## Mus musculus Psmc3ip (Homologous-pairing protein 2 homolog) [O35047]

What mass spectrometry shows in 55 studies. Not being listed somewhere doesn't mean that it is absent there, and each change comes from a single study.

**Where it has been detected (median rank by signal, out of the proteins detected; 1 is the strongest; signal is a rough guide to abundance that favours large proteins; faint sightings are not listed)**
- CGR8 cells — #1800 of 6000 (1 study)
- spermatocytes — #3100 of 7000 (1 study)
- round spermatids — #2900 of 6100 (2 studies, 2400 to 3400)
- spermatogonia — #3200 of 7300 (1 study)
- embryonic stem cells — #2900 of 5700 (14 studies, middle half 2500 to 3200)
- neuroblastoma tumor — #3600 of 8200 (2 studies, 1700 to 5400)
- pancreatic cancer organoids — #2900 of 5100 (1 study)
- mIMCD-3 cells — #2800 of 4700 (1 study)
- blood progenitor cells — #3800 of 8300 (1 study)
- neural stem cells — #3400 of 6200 (2 studies, 2200 to 4500)
- gastruloids — #3100 of 5000 (1 study)
- pluripotent stem cells — #3700 of 7000 (1 study)
- NIH-3T3 cells — #3700 of 6800 (1 study)
- ML-1 cells — #3900 of 7100 (1 study)
- E0771 cells — #3700 of 6000 (1 study)
- BV-2 cells — #4100 of 7100 (2 studies, 3300 to 5000)
- testis — #4300 of 7200 (5 studies, 3200 to 5600)
- Ba/F3 cells — #3800 of 5700 (1 study)
- embryo — #3800 of 5700 (1 study)
- CD8+ T cells — #4400 of 7400 (4 studies, 4000 to 5200)
- head — #4000 of 5800 (1 study)
- pancreatic cancer cells — #4500 of 7100 (1 study)
- ovary — #4700 of 7900 (1 study)
- embryonic fibroblasts — #4700 of 7700 (1 study)
- somites — #4700 of 7500 (1 study)
- CD4+ T cells — #4500 of 6900 (2 studies, 3800 to 5300)
- Hepa 1-6 cells — #5000 of 7800 (1 study)
- anterior presomitic mesoderm — #5000 of 7800 (1 study)
- C2C12 cells — #4900 of 7200 (1 study)

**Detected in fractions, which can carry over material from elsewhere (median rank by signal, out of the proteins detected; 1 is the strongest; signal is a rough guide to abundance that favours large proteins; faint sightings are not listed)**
- embryonic stem cells, nucleus — #1700 of 6700 (1 study)
- embryonic stem cells, chromatin — #1900 of 7900 (1 study)

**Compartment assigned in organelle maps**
- nuclear chromatin — E14TG2a cells
- chromatin — E14TG2a cells

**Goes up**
- LPS and IL-4 (24 h) vs naive [CD19+ B cells sorted from lymph nodes of adult C57BL/6 mice]: quantified only in LPS + IL-4 (n=3)
- anti-CD40 + IL-4 (40 h) vs naive [B cells purified from lymph nodes of adult C57BL/6 mice]: quantified only in CD40 + IL-4 (n=3)
- anti-IgM + anti-CD40 (40 h) vs naive [B cells purified from lymph nodes of adult C57BL/6 mice]: quantified only in IgM + CD40 (n=3)
- anti-IgM + anti-CD40 + IL-4 (40 h) vs naive [B cells purified from lymph nodes of adult C57BL/6 mice]: quantified only in IgM + CD40 + IL-4 (n=3)
- anti-IgM + IL-4 (40 h) vs naive [B cells purified from lymph nodes of adult C57BL/6 mice]: quantified only in IgM + IL-4 (n=3)
- CD3/CD28 stimulation for 48 h vs not stimulated, Foxk1 knockout [CD8+ T cells from wild-type mice]: quantified only in KO 48 h (n=4)
- XO vs XX wild type [female 1.8 XX mouse embryonic stem cells]: 1.6× (n=6)
- round spermatids vs late diplotene spermatocytes [sorted male germ cells from mouse testis]: 1.6× (n=3)
- early pachytene vs zygotene spermatocytes [sorted male germ cells from mouse testis]: 2.9× (n=3)

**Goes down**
- Myc knockout vs control [splenic follicular B cells from mice, sorted and activated in culture with anti-IgM and IL-4 for 24 h]: quantified only in Control (n=3)
- Compound 27 Elovl1 inhibitor (5 days) vs vehicle [cytoplasmic fraction of bone marrow cells from INR leukemic mice co-cultured with bone marrow endothelial cells]: 2× (n=3)
- Psme3 siRNA vs control luciferase siRNA [mouse C2C12 myoblast cells]: 1.7× (n=2)
- CD3/CD28 activation for 24 h vs non-stimulated, empty vector [primary CD4+ T cells from mice transduced with an empty vector]: 1.9× (n=4)
- CD3/CD28 activation for 48 h vs non-stimulated, empty vector [primary CD4+ T cells from mice transduced with an empty vector]: 2.9× (n=4)
- Ctu1 knockout vs control, both with 50 nM rapamycin [mouse EPP2 pancreatic cancer cells with doxycycline-induced Cas9]: 1.6× (n=5)
- Elp3 knockout vs control, both with 50 nM rapamycin [mouse EPP2 pancreatic cancer cells with doxycycline-induced Cas9]: 2.4× (n=5)
- 50 nM rapamycin (40 h) vs DMSO in Elp3 knockout cells [mouse EPP2 pancreatic cancer cells with doxycycline-induced Cas9]: 1.6× (n=5)
- Stra8-Cre Rnu11 (U11 snRNA) knockout vs control [testes of postnatal day 14 mice]: 2.2× (n=3)